== 4-Hydroxystyrene ==

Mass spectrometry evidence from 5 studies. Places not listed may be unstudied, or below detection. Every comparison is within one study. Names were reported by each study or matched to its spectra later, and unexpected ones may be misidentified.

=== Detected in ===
feces (Homo sapiens): 3 studies
feces (microbial community with Homo sapiens): 2 studies
thyroid (Homo sapiens): 1 study

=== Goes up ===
human stool samples; Crohn's disease vs non-IBD controls: 2.9× (n=56)
human stool samples; ulcerative colitis vs non-IBD controls: 2.4× (n=56)

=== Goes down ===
blood plasma of healthy adult volunteers; day 9 (after antibiotics and bowel purge) vs baseline, on enteral nutrition diet: 1.7× (n=10)
blood plasma of healthy adult volunteers; day 9 (after antibiotics and bowel purge) vs baseline, on vegan diet: 2.3× (n=10)
blood plasma of healthy adult volunteers; enteral nutrition diet vs omnivore diet, day 5: 2× (n=9)